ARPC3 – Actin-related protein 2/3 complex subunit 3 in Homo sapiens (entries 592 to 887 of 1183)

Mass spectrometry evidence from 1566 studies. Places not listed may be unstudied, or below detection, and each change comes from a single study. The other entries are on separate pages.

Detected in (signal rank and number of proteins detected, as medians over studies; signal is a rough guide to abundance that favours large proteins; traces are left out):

• glioblastoma tumor: no. 890 of 3100 (1 study)
• HepAD38 cells: no. 1100 of 4400 (1 study)
• pancreas: no. 950 of 3600 (6 studies, 330 to 1700)
• Kasumi-1 cells: no. 1100 of 4500 (3 studies, 260 to 1100)
• A549-ACE2 cells (Homo sapiens with Severe acute respiratory syndrome coronavirus 2): no. 1200 of 5700 (3 studies, 840 to 1900)
• Huh7 cells (Homo sapiens with Severe acute respiratory syndrome coronavirus 2): no. 1200 of 5900 (2 studies, 1100 to 1400)
• SW1990 cells: no. 1300 of 7000 (1 study)
• HUVEC-CS cells: no. 1200 of 5900 (1 study)
• intervertebral disc: no. 600 of 1400 (1 study)
• granulosa cells: no. 1000 of 4000 (4 studies, 490 to 1400)
• carotid artery: no. 740 of 2200 (1 study)
• arterial media: no. 420 of 670 (1 study)
• CFPAC-1 cells: no. 750 of 2200 (2 studies, 680 to 820)
• A549-ACE2 cells: no. 1200 of 5700 (3 studies, 850 to 1800)
• ALL-SIL cells: no. 930 of 3300 (1 study)
• gingiva: no. 610 of 1400 (1 study)
• anus: no. 820 of 2600 (1 study)
• CCRF-CEM cells: no. 980 of 3600 (1 study)
• 1BR3-hTERT cells: no. 1400 of 7400 (1 study)
• BE(2)-C cells: no. 1200 of 5400 (2 studies, 820 to 1600)
• HCT116 cells: no. 1200 of 5300 (33 studies, middle half 960 to 1700)
• Caco-2 cells (Homo sapiens with Severe acute respiratory syndrome coronavirus 2): no. 1200 of 5100 (4 studies, 900 to 2300)
• temporal lobe: no. 1000 of 3800 (1 study)
• Huh7 cells (Homo sapiens with SARS coronavirus): no. 1300 of 6500 (1 study)
• iPSC-derived neural cells: no. 1500 of 8300 (1 study)
• thoracic aorta: no. 1400 of 6800 (1 study)
• hepatic stellate cells: no. 1300 of 6400 (1 study)
• NT2-D1 cells: no. 1200 of 4800 (1 study)
• IMR-32 cells: no. 940 of 3200 (1 study)
• adrenal medulla: no. 830 of 2400 (1 study)
• nasal mucosa: no. 830 of 2400 (2 studies, 380 to 1300)
• cerebellum: no. 1000 of 3700 (5 studies, 160 to 2000)
• trigeminal ganglion: no. 810 of 2300 (1 study)
• HSMM-C3 cells: no. 1100 of 4100 (1 study)
• HCC38 cells: no. 520 of 960 (1 study)
• cerebellar cortex: no. 660 of 1500 (1 study)
• HEK293 cells: no. 1300 of 5500 (52 studies, middle half 850 to 1500)
• dermal interstitial fluid: no. 610 of 1300 (1 study)
• NCI-H292 cells: no. 770 of 2000 (1 study)
• DAOY cells: no. 1300 of 5900 (2 studies, 930 to 1700)
• HFE145 cells: no. 840 of 2400 (1 study)
• pancreatic stroma: no. 770 of 2000 (1 study)
• differentiated neurons: no. 970 of 3200 (1 study)
• follicular fluid: no. 540 of 980 (1 study)
• thyroid: no. 760 of 1900 (3 studies, 680 to 1200)
• osteosarcoma cells: no. 1500 of 7100 (1 study)
• liver sinusoidal endothelial cells: no. 1400 of 6800 (1 study)
• OKF6/TERT1 cells: no. 1100 of 4100 (1 study)
• neuroblastoma cells: no. 840 of 2300 (2 studies, 550 to 1100)
• metastatic pancreatic ductal adenocarcinoma tumor: no. 1500 of 7000 (1 study)
• A549 cells (Homo sapiens with Human adenovirus C serotype 5): no. 1300 of 5600 (1 study)
• bile duct: no. 1200 of 4600 (1 study)
• right atrium: no. 1300 of 5200 (2 studies, 1200 to 1400)
• hepatocytes: no. 1100 of 4100 (7 studies, 830 to 2400)
• RMG-1 cells: no. 890 of 2500 (1 study)
• hTERT RPE-1 cells: no. 1500 of 7100 (3 studies, 290 to 1600)
• muscle-tendon tissue: no. 970 of 3000 (1 study)
• dermal microvascular endothelial cells: no. 1400 of 6700 (2 studies, 250 to 2600)
• pancreatic cancer cell lines: no. 1000 of 3500 (1 study)
• blood plasma: no. 590 of 1100 (2 studies, 550 to 630)
• H226 cells: no. 1000 of 3100 (1 study)
• CaOV3 cells: no. 1300 of 5000 (1 study)
• tumor pericytes: no. 1300 of 5600 (1 study)
• oocytes: no. 790 of 1900 (1 study)
• intestine: no. 880 of 2400 (2 studies, 770 to 980)
• cortical organoids: no. 1300 of 4800 (3 studies, 1100 to 1400)
• epiretinal membrane: no. 610 of 1200 (1 study)
• kidney cortex: no. 1000 of 3100 (3 studies, 100 to 1200)
• TEX cells: no. 1500 of 6800 (1 study)
• HEK293T cells (Homo sapiens with Severe acute respiratory syndrome coronavirus 2): no. 1300 of 5200 (1 study)
• myocardium: no. 970 of 2800 (1 study)
• LS174T cells: no. 1300 of 4700 (2 studies, 860 to 1600)
• iPSC-derived skeletal muscle cells: no. 620 of 1200 (1 study)
• PEER cells: no. 1100 of 3400 (1 study)
• 451Lu cells: no. 1200 of 4000 (1 study)
• NCI-H838 cells: no. 1000 of 3100 (1 study)
• placenta: no. 730 of 1600 (3 studies, 300 to 1000)
• amniotic fluid cells: no. 960 of 2700 (1 study)
• tear fluid and conjunctival cells: no. 610 of 1100 (1 study)
• HepaRG cells: no. 870 of 2200 (3 studies, 760 to 960)
• HBEC3-KT cells: no. 1300 of 4600 (1 study)
• AC16 cells (Homo sapiens with Severe acute respiratory syndrome coronavirus 2): no. 1200 of 4400 (1 study)
• ACH-3P cells: no. 950 of 2600 (1 study)
• cervical squamous cell carcinoma cells: no. 1500 of 6300 (1 study)
• RERF-LC-KJ cells: no. 1100 of 3300 (1 study)
• heart: no. 1100 of 3500 (4 studies, 960 to 1600)
• 3D bone model: no. 1100 of 3300 (1 study)
• pancreatic islets: no. 1300 of 4700 (3 studies, 510 to 1300)
• cortical neurons: no. 880 of 2200 (1 study)
• seminal vesicle: no. 820 of 1800 (1 study)
• dental pulp: no. 560 of 870 (1 study)
• QH cells: no. 1100 of 3500 (1 study)
• endometrium: no. 1200 of 4000 (1 study)
• NBL-S cells: no. 1200 of 3900 (1 study)
• iPSC-derived neural stem cells (Homo sapiens with Dengue virus): no. 740 of 1500 (1 study)
• OVSAHO cells: no. 1400 of 5000 (1 study)
• hepatocyte spheroids: no. 1100 of 3200 (3 studies, 870 to 1700)
• LM3 cells: no. 1400 of 5300 (1 study)
• saliva (microbial community with Homo sapiens): no. 650 of 1100 (1 study)
• breast lobules: no. 580 of 900 (1 study)
• Hep3B2.1-7 cells: no. 1600 of 6600 (1 study)
• UPMM3 cells: no. 1100 of 3200 (1 study)
• iPSC-derived cortical neurons: no. 1400 of 5500 (2 studies, 530 to 2300)
• HK-2 cells (Homo sapiens with Severe acute respiratory syndrome coronavirus 2): no. 1300 of 4300 (1 study)
• ERα-CALUX cells: no. 1300 of 4700 (1 study)
• P12-ICHIKAWA cells: no. 1100 of 3300 (1 study)
• K562 cells: no. 1500 of 6200 (20 studies, middle half 970 to 2600)
• MKL-1 cells (Homo sapiens with Merkel cell polyomavirus): no. 1200 of 3900 (1 study)
• visceral adipose tissue: no. 940 of 2300 (3 studies, 850 to 1400)
• small airway: no. 1000 of 2600 (1 study)
• mammary gland: no. 610 of 950 (1 study)
• A549 cells (Homo sapiens with Simian adenovirus Y25 with Severe acute respiratory syndrome coronavirus 2): no. 1600 of 6400 (1 study)
• IGROV1 cells: no. 1400 of 5200 (1 study)
• PEO1 cells: no. 1600 of 6300 (1 study)
• T47D cells: no. 1300 of 4300 (8 studies, middle half 660 to 1600)
• MDA-MB-468 cells: no. 1500 of 5600 (5 studies, 960 to 2600)
• urine: no. 950 of 2200 (3 studies, 900 to 1200)
• cortical plate: no. 1000 of 2600 (1 study)
• UM-UC-3 cells: no. 1300 of 4100 (2 studies)
• DKFZ-BT66 cells: no. 1500 of 5700 (1 study)
• SUM159PT cells: no. 1500 of 5600 (5 studies, 560 to 2400)
• kidney organoids: no. 1300 of 3800 (2 studies, 1100 to 1500)
• KMS-34 cells: no. 1400 of 4700 (1 study)
• WaGa cells (Homo sapiens with Merkel cell polyomavirus): no. 1300 of 4200 (1 study)
• mesangial cells: no. 1700 of 6800 (1 study)
• medulla oblongata: no. 1100 of 2900 (1 study)
• mitral valve: no. 1100 of 3000 (1 study)
• embryonic stem cells: no. 1700 of 7100 (6 studies, 870 to 2800)
• KARPAS-45 cells: no. 1200 of 3400 (1 study)
• coronary artery: no. 610 of 880 (1 study)
• parietal cortex: no. 1300 of 3700 (1 study)
• A1847 cells: no. 1400 of 4400 (1 study)
• sperm: no. 1400 of 4500 (6 studies, 820 to 2000)
• MDA-MB-436 cells: no. 840 of 1600 (1 study)
• Hs 578T cells: no. 1600 of 5600 (2 studies, 1500 to 1600)
• TT cells: no. 1900 of 8100 (1 study)
• internal thoracic artery endothelial cells: no. 1100 of 3000 (1 study)
• SK-N-SH cells (Homo sapiens with Severe acute respiratory syndrome coronavirus 2): no. 1400 of 4600 (1 study)
• NUGC-4 cells: no. 1000 of 2300 (1 study)
• SNU-475 cells: no. 670 of 1000 (1 study)
• Expi293F cells: no. 1200 of 3400 (1 study)
• C-28/I2 cells: no. 1300 of 3800 (1 study)
• OE33 cells: no. 1400 of 4600 (2 studies, 1300 to 1600)
• RPMI-8226 cells: no. 1500 of 4900 (3 studies, 480 to 1800)
• WPMY-1 cells: no. 1200 of 3100 (1 study)
• SK-N-BE(2)-C cells: no. 1500 of 4700 (1 study)
• neural stem cells: no. 2000 of 8400 (2 studies, 1200 to 2700)
• Panc 10.05 cells: no. 1600 of 5500 (1 study)
• HCCLM3 cells: no. 1600 of 5800 (1 study)
• skeletal muscle: no. 1200 of 3100 (6 studies, 1100 to 2400)
• ABC-1 cells: no. 1200 of 3300 (1 study)
• H1792 cells: no. 1200 of 2900 (1 study)
• HCA2 fibroblasts: no. 960 of 2000 (1 study)
• iPSC-derived neural stem cells (Homo sapiens with Zika virus): no. 840 of 1500 (1 study)
• urothelial tumor cells: no. 1300 of 3700 (1 study)
• N/TERT-1 keratinocytes: no. 1800 of 6900 (1 study)
• MKN45 cells: no. 1100 of 2400 (1 study)
• pancreatic tumor epithelium: no. 1200 of 3200 (1 study)
• iPSC-derived neural stem cells: no. 850 of 1500 (1 study)
• Tig120 fibroblasts: no. 1300 of 3500 (1 study)
• LN-229 cells: no. 990 of 2000 (2 studies, 620 to 1400)
• tumor: no. 1800 of 6200 (1 study)
• AML blasts: no. 1700 of 5800 (2 studies, 650 to 2800)
• brainstem: no. 1400 of 4000 (1 study)
• A549 cells (Homo sapiens with Severe acute respiratory syndrome coronavirus 2): no. 1500 of 4100 (4 studies, 1100 to 2100)
• brainstem organoids: no. 1300 of 3000 (1 study)
• right atrial appendage: no. 1400 of 3900 (1 study)
• UPMM2 cells: no. 1300 of 3000 (1 study)
• left atrial appendage: no. 1100 of 2200 (1 study)
• CHP-212 cells: no. 1000 of 1900 (1 study)
• occipital cortex: no. 1400 of 3800 (1 study)
• WI-38 cells: no. 1200 of 2500 (1 study)
• A549-hACE2 cells: no. 1900 of 6700 (1 study)
• Huh7 cells (Homo sapiens with MERS coronavirus): no. 1900 of 6900 (1 study)
• skeletal muscle myotubes: no. 1400 of 3400 (2 studies, 650 to 2100)
• urothelial tumoroids: no. 1500 of 3800 (1 study)
• SU.86.86 cells: no. 2100 of 7900 (1 study)
• CA1 region of hippocampus: no. 1700 of 5300 (1 study)
• SK-N-BE(2) cells (Homo sapiens with Human alphaherpesvirus 3): no. 1800 of 5600 (1 study)
• perirhinal cortex: no. 1700 of 4900 (1 study)
• A549-hACE2 cells (Homo sapiens with Severe acute respiratory syndrome coronavirus 2): no. 1900 of 6700 (1 study)
• hippocampal graft (Homo sapiens with Mus musculus): no. 2100 of 7600 (1 study)
• left ventricle myocardium: no. 1300 of 2700 (2 studies, 1200 to 1300)
• PNT1A cells: no. 1700 of 5300 (1 study)
• right ventricle myocardium: no. 1200 of 2600 (1 study)
• RH36 cells: no. 1600 of 4300 (1 study)
• PSN1 cells: no. 2300 of 8900 (1 study)
• CHLA-266 cells: no. 1300 of 2700 (1 study)
• BPH1 cells: no. 960 of 1600 (1 study)
• lymphoblastoid cells: no. 1500 of 3600 (2 studies, 910 to 2000)
• UPMD2 cells: no. 1400 of 3200 (1 study)
• iris: no. 1300 of 2800 (1 study)
• HBLAK cells: no. 1200 of 2400 (1 study)
• H292 cells: no. 1000 of 1700 (1 study)
• PeTa cells: no. 1500 of 3700 (1 study)
• pancreatic tumor stroma: no. 1100 of 1900 (1 study)
• lymph node perfusate: no. 960 of 1500 (1 study)
• stem cell-derived cardiomyocyte aggregates: no. 1600 of 4000 (1 study)
• semen: no. 1100 of 1800 (1 study)
• kidney tubulointerstitium: no. 2100 of 6800 (1 study)
• HPB-ALL cells: no. 1400 of 3200 (1 study)
• SK-BR-3 cells: no. 1900 of 5600 (3 studies, 1500 to 2800)
• SU-DIPGXIII cells: no. 1300 of 2600 (1 study)
• pancreatic ductal adenocarcinoma xenograft (Homo sapiens with Mus musculus): no. 1400 of 2800 (1 study)
• proximal tubular epithelial cells: no. 2000 of 6400 (1 study)
• BxPC-3 cells: no. 1500 of 3300 (3 studies, 500 to 1500)
• SiHa cells: no. 980 of 1400 (1 study)
• NALM-6 cells: no. 2300 of 8100 (1 study)
• 92-1 cells: no. 1400 of 2900 (1 study)
• liver spheroids: no. 1600 of 3700 (2 studies, 930 to 2200)
• Patu-T cells: no. 1400 of 2800 (1 study)
• LNCaP-abl cells: no. 1200 of 1900 (1 study)
• melanoma tumor: no. 1400 of 2700 (1 study)
• stem cell-derived cerebral organoids: no. 2000 of 5600 (1 study)
• imBMEP-A cells: no. 1600 of 3500 (1 study)
• decidua: no. 1200 of 1900 (1 study)
• OMM2.5 cells: no. 1600 of 3400 (1 study)
• naive pluripotent stem cells: no. 1800 of 4300 (1 study)
• iPSC-derived retinal pigment epithelium: no. 2400 of 7600 (1 study)
• Ishikawa cells: no. 2000 of 5400 (2 studies, 1900 to 2200)
• ventricular zone: no. 1400 of 2600 (1 study)
• Huh7 cells (Homo sapiens with Zika virus): no. 1200 of 1800 (1 study)
• RD cells (Homo sapiens with Enterovirus A71): no. 1500 of 2600 (1 study)
• RT-112 cells: no. 1500 of 2600 (2 studies, 1200 to 1700)
• ovarian clear cell carcinoma cells: no. 2300 of 6100 (1 study)
• A375R cells: no. 2200 of 5600 (1 study)
• OMM2.3 cells: no. 1700 of 3300 (1 study)
• Ewing sarcoma xenograft tumors (Homo sapiens with Mus musculus): no. 2200 of 5600 (1 study)
• dental plaque (microbial community with Homo sapiens): no. 1500 of 2500 (1 study)
• retina: no. 1900 of 4100 (2 studies, 1300 to 2600)
• trophectoderm stem cells: no. 1700 of 3000 (1 study)
• VM-Cub-1 cells: no. 1500 of 2400 (1 study)
• intracellular in epithelial cells (Pseudomonas aeruginosa with Homo sapiens): no. 2000 of 4200 (1 study)
• myospheres: no. 1500 of 2500 (1 study)
• bladder cancer cell lines: no. 2200 of 4900 (1 study)
• mammary xenograft tumor (Homo sapiens with Mus musculus): no. 2800 of 8100 (1 study)
• fibroblasts (Homo sapiens with Human betaherpesvirus 5): no. 2600 of 6900 (1 study)
• synovial membrane: no. 2600 of 7000 (1 study)
• MDA-MB-231-LM2 cells: no. 2400 of 5600 (1 study)
• 1411H cells: no. 1500 of 2100 (1 study)
• COR-L24 cells: no. 2900 of 8500 (1 study)
• iPS cells: no. 2000 of 3800 (4 studies, 1200 to 2000)
• pleura: no. 2400 of 5500 (1 study)
• JJN-3 cells: no. 3000 of 8400 (1 study)
• KBM-7 cells: no. 2900 of 7500 (1 study)
• motor cortex: no. 1800 of 3000 (1 study)
• KYSE-270 cells: no. 3000 of 8300 (1 study)
• LM2 cells: no. 2800 of 7100 (1 study)
• LNCaP AI cells: no. 2800 of 6700 (1 study)
• Purkinje cells: no. 2000 of 3400 (1 study)
• iPSC-derived astrocytes (Homo sapiens with JC polyomavirus): no. 3000 of 7600 (1 study)
• SW1710 cells: no. 1700 of 2500 (1 study)
• entorhinal cortex: no. 2400 of 4800 (1 study)
• cytotrophoblast progenitor cells: no. 1900 of 2900 (1 study)
• testis: no. 2700 of 5700 (1 study)
• OV231 cells: no. 3100 of 7200 (1 study)
• OCI-Ly1 cells: no. 3400 of 7900 (1 study)
• embryoid bodies: no. 3300 of 7200 (1 study)
• soleus muscle: no. 2300 of 3600 (1 study)
• midbrain organoids: no. 2600 of 4400 (2 studies, 1100 to 4200)
• T-ALL cells: no. 3700 of 7500 (1 study)
• cultured breast cell line: no. 3500 of 6900 (1 study)
• HFF cells infected with parasites (Toxoplasma gondii with Homo sapiens): no. 2800 of 4000 (1 study)
• KM12L4a cells: no. 3300 of 5600 (1 study)
• K029A cells: no. 3600 of 6600 (1 study)
• NCI-H929 cells: no. 4200 of 8500 (1 study)
• Flp-In T-REx 293 cells: no. 4600 of 8300 (1 study)
• GSC456 glioblastoma stem cells: no. 4900 of 7000 (1 study)

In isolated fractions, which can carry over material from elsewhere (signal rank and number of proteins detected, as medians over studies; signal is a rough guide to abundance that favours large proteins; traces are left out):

• foreskin fibroblasts, nucleus: no. 80 of 4500 (1 study)
• THP-1 cells, culture medium: no. 81 of 2000 (1 study)
• foreskin fibroblasts, cytoplasm: no. 170 of 5900 (1 study)
• PLB-985 cells, extracellular vesicles: no. 97 of 1500 (1 study)
• activated naive B cells, nucleus: no. 25 of 86 (1 study)
• PLB-985 cells, extracellular vesicles (Homo sapiens with Aspergillus fumigatus): no. 110 of 1500 (1 study)
• engineered vascular tissue, soluble extract: no. 280 of 8100 (1 study)
• ASC52telo cells, extracellular vesicles: no. 190 of 3700 (1 study)
• activated naive B cells, organelles: no. 68 of 470 (1 study)
• monocyte-derived macrophages, culture medium: no. 97 of 930 (1 study)
• engineered vascular tissue, ECM-enriched extract (guanidine): no. 300 of 7800 (1 study)
• IMR-90 cells, insoluble fraction: no. 300 of 7300 (1 study)
• THP-1 macrophages, culture medium: no. 140 of 1100 (2 studies, 55 to 220)
• neutrophils, cytosol: no. 130 of 980 (2 studies, 120 to 140)
• circulating angiogenic cells, culture medium: no. 140 of 1100 (1 study)
• endometrial tumor, extracellular vesicles: no. 130 of 900 (1 study)
• platelets, extracellular vesicles: no. 120 of 810 (1 study)
• U937 cells, culture medium: no. 210 of 2100 (1 study)
• HUVEC, extracellular vesicles (Homo sapiens with Zika virus): no. 130 of 660 (1 study)
• fibroblasts, cytosol: no. 400 of 6100 (1 study)
• AGS cells, extracellular vesicles (Homo sapiens with Helicobacter pylori): no. 210 of 1600 (1 study)
• lung, soluble fraction: no. 250 of 2300 (1 study)
• iPSC-derived cardiac fibroblast matrix, decellularized extracellular matrix: no. 400 of 5700 (1 study)
• activated naive B cells, cytoplasm: no. 130 of 560 (1 study)
• fibroblasts, organelles (Homo sapiens with Murine respirovirus): no. 440 of 6700 (1 study)
• CD4+ T cells, extracellular vesicles: no. 170 of 1000 (1 study)
• HPDE6-C7 cells, cell-derived extracellular matrix: no. 130 of 570 (1 study)
• platelets, secretome: no. 240 of 1900 (1 study)